PRKDC (DNA-dependent protein kinase catalytic subunit) in Gallus gallus

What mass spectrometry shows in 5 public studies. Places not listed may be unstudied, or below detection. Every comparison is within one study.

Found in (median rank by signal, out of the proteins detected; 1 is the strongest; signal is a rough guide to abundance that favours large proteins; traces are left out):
- brain: #1300 of 6300 (1 study)
- bursa of Fabricius (Gallus gallus with Reticuloendotheliosis virus): #1400 of 5600 (1 study)
- DT40 cells: #3000 of 6100 (1 study)

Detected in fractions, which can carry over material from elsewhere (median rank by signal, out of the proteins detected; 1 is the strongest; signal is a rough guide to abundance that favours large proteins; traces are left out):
- DT40 cells, chromatin: #340 of 4200 (1 study)

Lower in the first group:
- day 15 vs day 1 of chondrogenic culture [chondrogenic micromass cultures from chicken embryonic limb bud chondroprogenitor cells]: 3.9-fold (n=3)